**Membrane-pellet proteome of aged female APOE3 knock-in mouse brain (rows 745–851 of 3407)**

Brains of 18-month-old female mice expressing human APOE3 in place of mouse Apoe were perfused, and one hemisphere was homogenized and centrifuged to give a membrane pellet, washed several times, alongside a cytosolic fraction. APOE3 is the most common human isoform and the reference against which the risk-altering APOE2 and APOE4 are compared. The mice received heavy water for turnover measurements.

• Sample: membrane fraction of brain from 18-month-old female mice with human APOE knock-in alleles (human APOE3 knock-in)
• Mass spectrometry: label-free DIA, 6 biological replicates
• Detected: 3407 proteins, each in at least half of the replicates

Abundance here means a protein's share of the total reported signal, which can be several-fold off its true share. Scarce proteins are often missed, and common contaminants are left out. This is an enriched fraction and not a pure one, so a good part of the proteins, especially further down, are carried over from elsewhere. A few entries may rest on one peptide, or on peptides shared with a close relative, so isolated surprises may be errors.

| rank | gene | accession | name | amount (%) | annotated in |
| --- | --- | --- | --- | --- | --- |
| 745 | Idh2 | P54071 | Isocitrate dehydrogenase [NADP], mitochondrial | 0.018 | mitochondrion |
| 746 | Rpl10a | P53026 | Large ribosomal subunit protein uL1 | 0.018 | cytoplasm |
| 747 | Slc1a4 | O35874 | Neutral amino acid transporter A | 0.018 | membrane and melanosome |
| 748 | Numbl | O08919 | Numb-like protein | 0.018 | cytoplasm |
| 749 | Ap1b1 | O35643 | AP-1 complex subunit beta-1 | 0.018 | cytoplasmic vesicle and clathrin-coated vesicle membrane |
| 750 | Mapre2 | Q8R001 | Microtubule-associated protein RP/EB family member 2 | 0.018 | cytoplasm and cytoskeleton |
| 751 | Rap1gds1 | E9Q912 | Rap1 GTPase-GDP dissociation stimulator 1 | 0.018 | cytoplasm and cytosol |
| 752 | Adgrl1 | Q80TR1 | Adhesion G protein-coupled receptor L1 | 0.018 | cell membrane and cell projection |
| 753 | Acsbg1 | Q99PU5 | Long-chain-fatty-acid--CoA ligase ACSBG1 | 0.018 | cytoplasm and cytoplasmic vesicle |
| 754 | Bsg | P18572 | Basigin | 0.017 | cell membrane and photoreceptor inner segment |
| 755 | Abi2 | P62484 | Abl interactor 2 | 0.017 | cell projection and lamellipodium |
| 756 | Rpl17 | Q9CPR4 | Large ribosomal subunit protein uL22 | 0.017 | cytoplasm |
| 757 | Coro2b | Q8BH44 | Coronin-2B | 0.017 | cytoplasm and cytoskeleton |
| 758 | Gk | Q64516 | Glycerol kinase | 0.017 | mitochondrion and nucleus |
| 759 | Cntnap2 | Q9CPW0 | Contactin-associated protein-like 2 | 0.017 | membrane and cell projection |
| 760 | Usp5 | P56399 | Ubiquitin carboxyl-terminal hydrolase 5 | 0.017 | cytoplasm and stress granule |
| 761 | Slc32a1 | O35633 | Vesicular inhibitory amino acid transporter | 0.017 | cytoplasmic vesicle membrane and presynapse |
| 762 | Ptprd | Q64487 | Receptor-type tyrosine-protein phosphatase delta | 0.017 | membrane |
| 763 | Cadm1 | Q8R5M8 | Cell adhesion molecule 1 | 0.017 | cell membrane and synaptic cell membrane |
| 764 | Por | P37040 | NADPH--cytochrome P450 reductase | 0.017 | endoplasmic reticulum |
| 765 | Mapk1 | P63085 | Mitogen-activated protein kinase 1 | 0.017 | cytoplasm and cytoskeleton |
| 766 | Nid2 | O88322 | Nidogen-2 | 0.017 | secreted and extracellular space |
| 767 | Nlgn3 | Q8BYM5 | Neuroligin-3 | 0.017 | cell membrane and synapse |
| 768 | Cmas | Q99KK2 | N-acylneuraminate cytidylyltransferase | 0.017 | nucleus |
| 769 | Farp1 | F8VPU2 | FERM, ARHGEF and pleckstrin domain-containing protein 1 | 0.017 | cell membrane and synapse |
| 770 | Lmnb2 | P21619 | Lamin-B2 | 0.017 | nucleus |
| 771 | Pabpc1 | P29341 | Polyadenylate-binding protein 1 | 0.017 | cytoplasm and stress granule |
| 772 | Slc25a18 | Q9DB41 | Mitochondrial glutamate carrier 2 | 0.017 | mitochondrion |
| 773 | Ppp1cb | P62141 | Serine/threonine-protein phosphatase PP1-beta catalytic subunit | 0.017 | cytoplasm and nucleus |
| 774 | Arf6 | P62331 | ADP-ribosylation factor 6 | 0.017 | cytoplasm and cytosol |
| 775 | Tollip | Q9QZ06 | Toll-interacting protein | 0.017 | cytoplasm and endosome |
| 776 | Psmd5 | Q8BJY1 | 26S proteasome non-ATPase regulatory subunit 5 | 0.017 |  |
| 777 | Pcmt1 | P23506 | Protein-L-isoaspartate(D-aspartate) O-methyltransferase | 0.017 | cytoplasm and cytosol |
| 778 | Fbxo2 | Q80UW2 | F-box only protein 2 | 0.017 | cytoplasm and microsome membrane |
| 779 | Pcca | Q91ZA3 | Propionyl-CoA carboxylase alpha chain, mitochondrial | 0.017 | mitochondrion |
| 780 | Eif4h | Q9WUK2 | Eukaryotic translation initiation factor 4H | 0.017 | cytoplasm and perinuclear region |
| 781 | Plcb1 | Q9Z1B3 | 1-phosphatidylinositol 4,5-bisphosphate phosphodiesterase beta-1 | 0.017 | nucleus and cytoplasm |
| 782 | Nceh1 | Q8BLF1 | Neutral cholesterol ester hydrolase 1 | 0.017 | cell membrane and microsome |
| 783 | Kif2a | P28740 | Kinesin-like protein KIF2A | 0.017 | cytoplasm and cytoskeleton |
| 784 | Slc38a3 | Q9DCP2 | Sodium-coupled neutral amino acid transporter 3 | 0.017 | cell membrane and basolateral cell membrane |
| 785 | Cask | O70589 | Peripheral plasma membrane protein CASK | 0.017 | nucleus and cytoplasm |
| 786 | Macf1 | Q9QXZ0 | Microtubule-actin cross-linking factor 1, isoforms 1/2/3/4 | 0.017 | cytoplasm and cytoskeleton |
| 787 | Hint2 | Q9D0S9 | Adenosine 5'-monophosphoramidase HINT2 | 0.017 | mitochondrion |
| 788 | Dctn1 | O08788 | Dynactin subunit 1 | 0.017 | cytoplasm and cytoskeleton |
| 789 | Stx7 | O70439 | Syntaxin-7 | 0.017 | early endosome membrane |
| 790 | Anxa7 | Q07076 | Annexin A7 | 0.017 |  |
| 791 | Ilf2 | Q9CXY6 | Interleukin enhancer-binding factor 2 | 0.017 | nucleus and nucleolus |
| 792 | Aqp4 | P55088 | Aquaporin-4 | 0.017 | cell membrane and basolateral cell membrane |
| 793 | Rpl13a | P19253 | Large ribosomal subunit protein uL13 | 0.017 | cytoplasm |
| 794 | Gphn | Q8BUV3 | Gephyrin | 0.017 | postsynaptic cell membrane and cell membrane |
| 795 | Cox6c | Q9CPQ1 | Cytochrome c oxidase subunit 6C | 0.017 | mitochondrion |
| 796 | Tecr | Q9CY27 | Very-long-chain enoyl-CoA reductase | 0.017 | endoplasmic reticulum |
| 797 | Ehd3 | Q9QXY6 | EH domain-containing protein 3 | 0.017 | recycling endosome membrane and cell membrane |
| 798 | Pdia6 | Q922R8 | Protein disulfide-isomerase A6 | 0.017 | endoplasmic reticulum and cell membrane |
| 799 | Praf2 | Q9JIG8 | PRA1 family protein 2 | 0.016 | endosome membrane |
| 800 | Gpr37 | Q9QY42 | Prosaposin receptor GPR37 | 0.016 | cell projection and dendrite |
| 801 | Cadps | Q80TJ1 | Calcium-dependent secretion activator 1 | 0.016 | synapse and cytoplasmic vesicle |
| 802 | Hspa1a | Q61696 | Heat shock 70 kDa protein 1A | 0.016 | cytoplasm and nucleus |
| 803 | Get3 | O54984 | ATPase GET3 | 0.016 | cytoplasm and endoplasmic reticulum |
| 804 | Sh3glb2 | Q8R3V5 | Endophilin-B2 | 0.016 | cytoplasm |
| 805 | Ctsd | P18242 | Cathepsin D | 0.016 | lysosome and melanosome |
| 806 | Rab31 | Q921E2 | Ras-related protein Rab-31 | 0.016 | early endosome and Golgi |
| 807 | Ppp2cb | P62715 | Serine/threonine-protein phosphatase 2A catalytic subunit beta isoform | 0.016 | cytoplasm and nucleus |
| 808 | Cap2 | Q9CYT6 | Adenylyl cyclase-associated protein 2 | 0.016 | cell membrane |
| 809 | Fam162a | Q9D6U8 | Protein FAM162A | 0.016 | mitochondrion |
| 810 | Septin2 | P42208 | Septin-2 | 0.016 | cytoplasm and cytoskeleton |
| 811 | Stoml2 | Q99JB2 | Stomatin-like protein 2, mitochondrial | 0.016 | cell membrane and mitochondrion |
| 812 | Gria1 | P23818 | Glutamate receptor 1 | 0.016 | cell membrane and endoplasmic reticulum |
| 813 | Pi4ka | E9Q3L2 | Phosphatidylinositol 4-kinase alpha | 0.016 | cytoplasm and cell membrane |
| 814 | Snap47 | Q8R570 | Synaptosomal-associated protein 47 | 0.016 | endomembrane system and cytoplasm |
| 815 | Abi1 | Q8CBW3 | Abl interactor 1 | 0.016 | cytoplasm and nucleus |
| 816 | Atp6v1g1 | Q9CR51 | V-type proton ATPase subunit G 1 | 0.016 | apical cell membrane |
| 817 | Psd3 | Q2PFD7 | PH and SEC7 domain-containing protein 3 | 0.016 | cell membrane and cell projection |
| 818 | Ppfia3 | P60469 | Liprin-alpha-3 | 0.016 | cytoplasm and cytoplasmic vesicle |
| 819 | Lrrc7 | Q80TE7 | Leucine-rich repeat-containing protein 7 | 0.016 | cytoplasm and postsynaptic density |
| 820 | Dpp10 | Q6NXK7 | Inactive dipeptidyl peptidase 10 | 0.016 | cell membrane |
| 821 | Arf5 | P84084 | ADP-ribosylation factor 5 | 0.016 | Golgi and cytoplasm |
| 822 | Wasf1 | Q8R5H6 | Actin-binding protein WASF1 | 0.016 | cytoplasm and cytoskeleton |
| 823 | Mtco1 | P00397 | Cytochrome c oxidase subunit 1 | 0.016 | mitochondrion |
| 824 | Gabrb2 | P63137 | Gamma-aminobutyric acid receptor subunit beta-2 | 0.016 | postsynaptic cell membrane and cell membrane |
| 825 | Ewsr1 | Q61545 | RNA-binding protein EWS | 0.016 | nucleus and cytoplasm |
| 826 | Vps26b | Q8C0E2 | Vacuolar protein sorting-associated protein 26B | 0.016 | cytoplasm and membrane |
| 827 | Rhot1 | Q8BG51 | Mitochondrial Rho GTPase 1 | 0.016 | mitochondrion |
| 828 | Unc13a | Q4KUS2 | Protein unc-13 homolog A | 0.016 | cytoplasm and cell membrane |
| 829 | Echs1 | Q8BH95 | Enoyl-CoA hydratase, mitochondrial | 0.016 | mitochondrion |
| 830 | Map7 | O88735 | Ensconsin | 0.016 | cytoplasm and perinuclear region |
| 831 | Arl6ip5 | Q8R5J9 | PRA1 family protein 3 | 0.016 | endoplasmic reticulum and cell membrane |
| 832 | Ppp2r2a | Q6P1F6 | Serine/threonine-protein phosphatase 2A 55 kDa regulatory subunit B alpha isoform | 0.016 |  |
| 833 | Ctbp1 | O88712 | C-terminal-binding protein 1 | 0.016 | cytoplasm and nucleus |
| 834 | Shank2 | Q80Z38 | SH3 and multiple ankyrin repeat domains protein 2 | 0.016 | apical cell membrane and cytoplasm |
| 835 | Ndrg3 | Q9QYF9 | Protein NDRG3 | 0.016 |  |
| 836 | Atp2a1 | Q8R429 | Sarcoplasmic/endoplasmic reticulum calcium ATPase 1 | 0.016 | endoplasmic reticulum and sarcoplasmic reticulum membrane |
| 837 | Septin9 | Q80UG5 | Septin-9 | 0.016 | cytoplasm and cytoskeleton |
| 838 | Gnb2 | P62880 | Guanine nucleotide-binding protein G(I)/G(S)/G(T) subunit beta-2 | 0.016 | cytoplasm and perinuclear region |
| 839 | Nptx1 | Q62443 | Neuronal pentraxin-1 | 0.015 | secreted and cytoplasmic vesicle |
| 840 | Tmx4 | Q8C0L0 | Thioredoxin-related transmembrane protein 4 | 0.015 | nucleus and endoplasmic reticulum |
| 841 | Hdgf | P51859 | Hepatoma-derived growth factor | 0.015 | nucleus and cytoplasm |
| 842 | Fscn1 | Q61553 | Fascin | 0.015 | cytoplasm and cytosol |
| 843 | Hmga1 | P17095 | High mobility group protein HMG-I/HMG-Y | 0.015 | nucleus and chromosome |
| 844 | Khsrp | Q3U0V1 | Far upstream element-binding protein 2 | 0.015 | nucleus and cytoplasm |
| 845 | Ddah1 | Q9CWS0 | N(G),N(G)-dimethylarginine dimethylaminohydrolase 1 | 0.015 |  |
| 846 | Dbi | P31786 | Acyl-CoA-binding protein | 0.015 | endoplasmic reticulum and Golgi |
| 847 | Pcbp2 | Q61990 | Poly(rC)-binding protein 2 | 0.015 | nucleus and cytoplasm |
| 848 | Slc6a9 | P28571 | Sodium- and chloride-dependent glycine transporter 1 | 0.015 | cell membrane |
| 849 | Gria3 | Q9Z2W9 | Glutamate receptor 3 | 0.015 | cell membrane and postsynaptic cell membrane |
| 850 | Scamp1 | Q8K021 | Secretory carrier-associated membrane protein 1 | 0.015 | Golgi and recycling endosome membrane |
| 851 | Gnal | Q8CGK7 | Guanine nucleotide-binding protein G(olf) subunit alpha | 0.015 | cell membrane |